## Hippocampal proteome of Ifnar1 knockout versus wild-type mice

Hippocampi from adult male mice with a germline deletion of Ifnar1 were compared with those of wild-type C57BL/6J mice. IFNAR1 is a subunit of the receptor for type I interferons such as interferon-beta, and mice lacking it develop features resembling Parkinson's disease with dementia, including dopaminergic neuron loss and alpha-synuclein inclusions. The knockout line was backcrossed onto the C57BL/6J background.

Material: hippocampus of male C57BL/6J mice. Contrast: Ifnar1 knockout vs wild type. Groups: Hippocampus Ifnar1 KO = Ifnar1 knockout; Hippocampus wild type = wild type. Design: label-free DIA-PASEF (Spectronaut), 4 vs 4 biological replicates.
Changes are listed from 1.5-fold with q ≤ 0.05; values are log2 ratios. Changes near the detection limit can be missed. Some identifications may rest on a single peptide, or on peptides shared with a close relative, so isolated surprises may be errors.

Of 7081 proteins tested, none was higher and 1 lower in “Hippocampus Ifnar1 KO” than in “Hippocampus wild type”.

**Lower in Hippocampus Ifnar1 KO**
gene,protein name,log2 ratio,replicates agreeing,q
Tmem254,Transmembrane protein 254,-1.7,4/4,0.02

Tmem254, a small and poorly characterised transmembrane protein, passed as changed; it is lower in the knockout. A similar decrease is seen in cortex from knockout mice, so it follows genotype rather than region.